mcpP (Methyl-accepting chemotaxis protein McpP), Pseudomonas putida

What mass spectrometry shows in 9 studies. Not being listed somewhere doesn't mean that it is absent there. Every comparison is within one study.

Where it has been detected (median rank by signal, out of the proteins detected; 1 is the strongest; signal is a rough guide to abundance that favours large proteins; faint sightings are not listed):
- cultured cells; rank 1200 of 2100 (9 studies, middle half 940 to 1300)

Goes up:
- gacA deletion vs parent strain — engineered Pseudomonas putida KT2440 strain 2162 cells — 3.9× (n=4)
- acetate vs glucose as carbon source — Pseudomonas putida KT2440 wild-type strain cultures — 4.9× (n=3)
- 1 g/L isoprenol vs glucose — Pseudomonas putida KT2440 wild-type cells carrying plasmid pTE518 — 2.3× (n=2)
- 24 h vs 8 h in deepwell plates — Pseudomonas putida KT2440 engineered strain 2595 — 6.3× (n=3)
- 48 h vs 8 h in deepwell plates — Pseudomonas putida KT2440 engineered strain 2595 — 7.4× (n=3)
- 24 h vs 8 h in tubes — Pseudomonas putida KT2440 engineered strain 2595 — 4× (n=3)
- 48 h vs 8 h in tubes — Pseudomonas putida KT2440 engineered strain 2595 — 2.8× (n=3)
- acetate vs glucose as sole carbon source — rhamnolipid-producing Pseudomonas putida JAG1 (KT2440 derivative) cells grown in M9 mineral medium — 2.2× (n=5)

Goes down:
- fleQ deletion vs parent strain — engineered Pseudomonas putida KT2440 strain 2162 cells — quantified only in parent 2162 (n=4)
- isoprenol vs no isoprenol — Pseudomonas putida KT2440 strain HGL0500 cultured in M9 glucose medium — 4.6× (n=3)
- 30 mM NaF vs no NaF in PP_3125 deletion — Pseudomonas putida KT2440 cells in early exponential growth — 3.2× (n=3)